## LOC100527718 – Ubiquitin carboxyl-terminal hydrolase, Glycine max

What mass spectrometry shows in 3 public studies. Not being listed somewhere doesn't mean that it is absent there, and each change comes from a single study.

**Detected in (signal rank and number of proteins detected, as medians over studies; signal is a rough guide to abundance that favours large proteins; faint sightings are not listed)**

  tofu [no. 640 of 1300 (1 study)]
  root [no. 1300 of 5500 (1 study)]
  miso (microbial community with Glycine max) [no. 630 of 1200 (1 study)]
  radicle [no. 1000 of 3100 (1 study)]